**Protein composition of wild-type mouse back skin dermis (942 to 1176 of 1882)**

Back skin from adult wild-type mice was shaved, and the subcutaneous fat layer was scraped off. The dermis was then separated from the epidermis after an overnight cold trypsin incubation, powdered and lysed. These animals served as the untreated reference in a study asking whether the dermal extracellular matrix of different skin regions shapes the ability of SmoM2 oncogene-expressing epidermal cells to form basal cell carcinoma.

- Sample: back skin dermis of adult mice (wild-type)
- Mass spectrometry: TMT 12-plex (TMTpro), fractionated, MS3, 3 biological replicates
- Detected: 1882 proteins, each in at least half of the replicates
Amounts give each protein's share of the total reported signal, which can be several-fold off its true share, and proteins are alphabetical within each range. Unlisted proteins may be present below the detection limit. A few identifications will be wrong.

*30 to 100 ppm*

| Gene | Description |
| --- | --- |
| Acss2 | Acetyl-coenzyme A synthetase, cytoplasmic |
| Agpat3 | 1-acyl-sn-glycerol-3-phosphate acyltransferase gamma |
| Agrn | Agrin |
| Akr1a1 | Aldo-keto reductase family 1 member A1 |
| Aldh1l1 | Cytosolic 10-formyltetrahydrofolate dehydrogenase |
| Aldh7a1 | Alpha-aminoadipic semialdehyde dehydrogenase |
| Alpl | Alkaline phosphatase, tissue-nonspecific isozyme |
| Ap1b1 | AP-1 complex subunit beta-1 |
| Apool | MICOS complex subunit Mic27 |
| Aqp1 | Aquaporin-1 |
| Arcn1 | Coatomer subunit delta |
| Arf6 | ADP-ribosylation factor 6 |
| Asl | Argininosuccinate lyase |
| Asrgl1 | Isoaspartyl peptidase/L-asparaginase |
| Atl3 | Atlastin-3 |
| Atp13a1 | Endoplasmic reticulum transmembrane helix translocase |
| Bcat2 | Branched-chain-amino-acid aminotransferase, mitochondrial |
| Bckdha | 2-oxoisovalerate dehydrogenase subunit alpha, mitochondrial |
| C1qa | Complement C1q subcomponent subunit A |
| Ca2 | Carbonic anhydrase 2 |
| Cacna2d1 | Voltage-dependent calcium channel subunit alpha-2/delta-1 |
| Cad | Multifunctional protein CAD |
| Cald1 | Caldesmon 1 |
| Caprin1 | Caprin-1 |
| Capza2 | F-actin-capping protein subunit alpha-2 |
| Casp6 | Caspase-6 |
| Cct3 | T-complex protein 1 subunit gamma |
| Cct4 | T-complex protein 1 subunit delta |
| Cd209d | CD209 antigen-like protein D |
| Cd68 | Macrosialin |
| Chdh | Choline dehydrogenase, mitochondrial |
| Chp1 | Calcineurin B homologous protein 1 |
| Cisd2 | CDGSH iron-sulfur domain-containing protein 2 |
| Ckap5 | Cytoskeleton-associated protein 5 |
| Clca3a1 | Calcium-activated chloride channel regulator 3A-1 |
| Clic1 | Chloride intracellular channel protein 1 |
| Col15a1 | Collagen alpha-1(XV) chain |
| Copb2 | Coatomer subunit beta' |
| Coro1a | Coronin-1A |
| Coro1b | Coronin-1B |
| Coro7 | Coronin-7 |
| Cox5a | Cytochrome c oxidase subunit 5A, mitochondrial |
| Cox6c | Cytochrome c oxidase subunit 6C |
| Crabp1 | Cellular retinoic acid-binding protein 1 |
| Csad | Cysteine sulfinic acid decarboxylase |
| Ctbp2 | C-terminal-binding protein 2 |
| Ctnnb1 | Catenin beta-1 |
| Ctsl | Procathepsin L |
| Cul4a | Cullin-4A |
| Cyfip1 | Cytoplasmic FMR1-interacting protein 1 |
| Cyp51a1 | Lanosterol 14-alpha demethylase |
| Dad1 | Dolichyl-diphosphooligosaccharide--protein glycosyltransferase subunit DAD1 |
| Dag1 | Dystroglycan 1 |
| Dctn1 | Dynactin subunit 1 |
| Des | Desmin |
| Dhrs1 | Dehydrogenase/reductase SDR family member 1 |
| Dhx15 | ATP-dependent RNA helicase DHX15 |
| Dlg1 | Disks large homolog 1 |
| Dpm1 | Dolichol-phosphate mannosyltransferase subunit 1 |
| Echdc1 | Ethylmalonyl-CoA decarboxylase |
| Eea1 | Early endosome antigen 1 |
| Eef1b | Elongation factor 1-beta |
| Efhd2 | EF-hand domain-containing protein D2 |
| Ehd1 | EH domain-containing protein 1 |
| Eml2 | Echinoderm microtubule-associated protein-like 2 |
| Eppk1 | Epiplakin |
| Eprs1 | Bifunctional glutamate/proline--tRNA ligase |
| Erap1 | Endoplasmic reticulum aminopeptidase 1 |
| Ero1a | ERO1-like protein alpha |
| Erp44 | Endoplasmic reticulum resident protein 44 |
| Esd | S-formylglutathione hydrolase |
| Ewsr1 | RNA-binding protein EWS |
| Fabp3 | Fatty acid-binding protein, heart |
| FAM120A | Constitutive coactivator of PPAR-gamma-like protein 1 |
| Fbp1 | Fructose-1,6-bisphosphatase 1 |
| Fermt3 | Fermitin family homolog 3 |
| Fkbp10 | Peptidyl-prolyl cis-trans isomerase FKBP10 |
| Fkbp11 | Peptidyl-prolyl cis-trans isomerase FKBP11 |
| Fkbp4 | Peptidyl-prolyl cis-trans isomerase FKBP4 |
| Fmo1 | Flavin-containing monooxygenase 1 |
| Get3 | ATPase GET3 |
| Glrx3 | Glutaredoxin-3 |
| Gls | Glutaminase kidney isoform, mitochondrial |
| Gnai3 | Guanine nucleotide-binding protein G(i) subunit alpha-3 |
| Gpd2 | Glycerol-3-phosphate dehydrogenase, mitochondrial |
| Grn | Progranulin |
| Gstp1/Gstp2 | Glutathione S-transferase P 1 |
| H1-1 | Histone H1.1 |
| Hars2 | Histidine--tRNA ligase, mitochondrial |
| Hdlbp | Vigilin |
| Hibch | 3-hydroxyisobutyryl-CoA hydrolase, mitochondrial |
| Hmgcl | Hydroxymethylglutaryl-CoA lyase, mitochondrial |
| Hmgcs2 | Hydroxymethylglutaryl-CoA synthase, mitochondrial |
| Hnrnpul1 | Heterogeneous nuclear ribonucleoprotein U-like protein 1 |
| Hnrnpul2 | Heterogeneous nuclear ribonucleoprotein U-like protein 2 |
| Hsd17b10 | 3-hydroxyacyl-CoA dehydrogenase type-2 |
| Iars1 | Isoleucine--tRNA ligase, cytoplasmic |
| Igf2r | Cation-independent mannose-6-phosphate receptor |
| Ilf3 | Interleukin enhancer-binding factor 3 |
| Ipo5 | Importin-5 |
| Iqgap2 | Ras GTPase-activating-like protein IQGAP2 |
| Itga7 | Integrin alpha-7 |
| Kctd12 | BTB/POZ domain-containing protein KCTD12 |
| Kng1 | Kininogen-1 |
| Kpnb1 | Importin subunit beta-1 |
| Krt73 | Keratin, type II cytoskeletal 73 |
| Lamc2 | Laminin subunit gamma-2 |
| Lars1 | Leucine--tRNA ligase, cytoplasmic |
| Lmnb2 | Lamin-B2 |
| Lrpprc | Leucine-rich PPR motif-containing protein, mitochondrial |
| Lrrc59 | Leucine-rich repeat-containing protein 59 |
| Lsm2 | U6 snRNA-associated Sm-like protein LSm2 |
| Lxn | Latexin |
| Ly6d | Lymphocyte antigen 6D |
| Man2a1 | Alpha-mannosidase 2 |
| Man2b1 | Lysosomal alpha-mannosidase |
| Maoa | Amine oxidase [flavin-containing] A |
| Mgll | Monoglyceride lipase |
| Mpc1 | Mitochondrial pyruvate carrier 1 |
| Mtap | S-methyl-5'-thioadenosine phosphorylase |
| Mthfd1 | C-1-tetrahydrofolate synthase, cytoplasmic |
| Mtnd5 | NADH-ubiquinone oxidoreductase chain 5 |
| Myg1 | MYG1 exonuclease |
| Myo1b | Unconventional myosin-Ib |
| Myo6 | Unconventional myosin-VI |
| Myom2 | Myomesin 2 |
| Nap1l4 | Nucleosome assembly protein 1-like 4 |
| Nckap1l | Nck-associated protein 1-like |
| Ncstn | Nicastrin |
| Ndufb5 | NADH dehydrogenase [ubiquinone] 1 beta subcomplex subunit 5, mitochondrial |
| Ndufb7 | NADH dehydrogenase [ubiquinone] 1 beta subcomplex subunit 7 |
| Ndufs3 | NADH dehydrogenase [ubiquinone] iron-sulfur protein 3, mitochondrial |
| Nipsnap2 | Protein NipSnap homolog 2 |
| Nop58 | Nucleolar protein 58 |
| Npc1 | NPC intracellular cholesterol transporter 1 |
| Npepl1 | Probable aminopeptidase NPEPL1 |
| Nqo1 | NAD(P)H dehydrogenase [quinone] 1 |
| Ola1 | Obg-like ATPase 1 |
| P4ha1 | Prolyl 4-hydroxylase subunit alpha-1 |
| Pafah1b3 | Platelet-activating factor acetylhydrolase IB subunit alpha1 |
| Pcbp2/Pcbp3 | Poly(rC)-binding protein 2 |
| Pccb | Propionyl-CoA carboxylase beta chain, mitochondrial |
| Pck2 | Phosphoenolpyruvate carboxykinase [GTP], mitochondrial |
| Pdpr | Pyruvate dehydrogenase phosphatase regulatory subunit, mitochondrial |
| Pdxk | Pyridoxal kinase |
| Phgdh | D-3-phosphoglycerate dehydrogenase |
| Pigu | GPI-anchor transamidase component PIGU |
| Pitpna | Phosphatidylinositol transfer protein alpha isoform |
| Plp1 | Myelin proteolipid protein |
| Pmm2 | Phosphomannomutase 2 |
| Pofut2 | GDP-fucose protein O-fucosyltransferase 2 |
| Ppid | Peptidyl-prolyl cis-trans isomerase D |
| Ppp1r7 | Protein phosphatase 1 regulatory subunit 7 |
| Ppp2ca/Ppp2cb | Serine/threonine-protein phosphatase 2A catalytic subunit alpha isoform |
| Prep | Prolyl endopeptidase |
| Prpf19 | Pre-mRNA-processing factor 19 |
| Prph | Peripherin |
| Prx | Periaxin |
| Psat1 | Phosphoserine aminotransferase |
| Psmd12 | 26S proteasome non-ATPase regulatory subunit 12 |
| Psmd13 | 26S proteasome non-ATPase regulatory subunit 13 |
| Psmd14 | 26S proteasome non-ATPase regulatory subunit 14 |
| Psmd8 | 26S proteasome non-ATPase regulatory subunit 8 |
| Psme1 | Proteasome activator complex subunit 1 |
| Ptgr1 | Prostaglandin reductase 1 |
| Ptgr3 | Prostaglandin reductase-3 |
| Ptrh2 | Peptidyl-tRNA hydrolase 2, mitochondrial |
| Pygm | Glycogen phosphorylase, muscle form |
| Rab22a | Ras-related protein Rab-22A |
| Rala | Ras-related protein Ral-A |
| Raly | RNA-binding protein Raly |
| Rap2c | Ras-related protein Rap-2c |
| Rcn3 | Reticulocalbin-3 |
| Rdx | Radixin |
| Rheb | GTP-binding protein Rheb |
| Rps27l/Rps27 | Small ribosomal subunit protein eS27-like |
| Rps28 | Small ribosomal subunit protein eS28 |
| Rrbp1 | Ribosome-binding protein 1 |
| Ruvbl2 | RuvB-like 2 |
| Sae1 | SUMO-activating enzyme subunit 1 |
| Samhd1 | Deoxynucleoside triphosphate triphosphohydrolase SAMHD1 |
| Sars1 | Serine--tRNA ligase, cytoplasmic |
| Scamp2 | Secretory carrier-associated membrane protein 2 |
| Scn7a | Sodium channel protein type 7 subunit alpha |
| Scrn1 | Secernin-1 |
| Sec13 | Protein SEC13 homolog |
| Serpinb8 | Serpin B8 |
| Serpinb9 | Leukocyte elastase inhibitor |
| Serping1 | Plasma protease C1 inhibitor |
| Sh3bgrl | Adapter Sh3bgrl |
| Slc29a1 | Equilibrative nucleoside transporter 1 |
| Slc44a1 | Choline transporter-like protein 1 |
| Slc44a2 | Choline transporter-like protein 2 |
| Snrpe | Small nuclear ribonucleoprotein E |
| Sntb2 | Beta-2-syntrophin |
| Sord | Sorbitol dehydrogenase |
| Speer4f1 | Spermatogenesis associated glutamate (E)-rich protein 4f |
| Srl | Sarcalumenin |
| Srp54 | Signal recognition particle subunit SRP54 |
| Srpx2 | Sushi repeat-containing protein SRPX2 |
| Stab1 | Stabilin-1 |
| Stom | Stomatin |
| Sts | Steryl-sulfatase |
| Stt3b | Dolichyl-diphosphooligosaccharide--protein glycosyltransferase subunit STT3B |
| Stxbp3 | Syntaxin-binding protein 3 |
| Supt16h | FACT complex subunit SPT16 |
| Synj1 | Synaptojanin-1 |
| Sypl1 | Synaptophysin-like protein 1 |
| Tapbpl | Tapasin-related protein |
| Tex10 | Testis-expressed protein 10 |
| Tfg | TFG protein |
| Thbs1 | Thrombospondin-1 |
| Tinagl1 | Tubulointerstitial nephritis antigen-like |
| Tmed5 | Transmembrane emp24 domain-containing protein 5 |
| Tmem65 | Transmembrane protein 65 |
| Tmem87a | Transmembrane protein 87A |
| Tns1 | Tensin-1 |
| Tor1aip1 | Torsin-1A-interacting protein 1 |
| Tpd52 | Tumor protein D52 |
| Tpd52l2 | Tumor protein D54 |
| Tpm3-rs7 | Tropomyosin 3, related sequence 7 |
| Tpr | Nucleoprotein TPR |
| Twf1 | Twinfilin-1 |
| Txndc5 | Thioredoxin domain-containing protein 5 |
| Ube2v2/Ube2v1 | Ubiquitin-conjugating enzyme E2 variant 2 |
| Usp5 | Ubiquitin carboxyl-terminal hydrolase 5 |
| Usp7 | Ubiquitin carboxyl-terminal hydrolase 7 |
| Vamp8 | Vesicle-associated membrane protein 8 |
| Vps26a | Vacuolar protein sorting-associated protein 26A |
| Vrk1 | Serine/threonine-protein kinase VRK1 |
| Wbp2 | WW domain-binding protein 2 |
| Wnk1 | Serine/threonine-protein kinase WNK1 |
| Xpnpep1 | Xaa-Pro aminopeptidase 1 |
| Xpo1 | Exportin-1 |
| Ywhaq | 14-3-3 protein theta |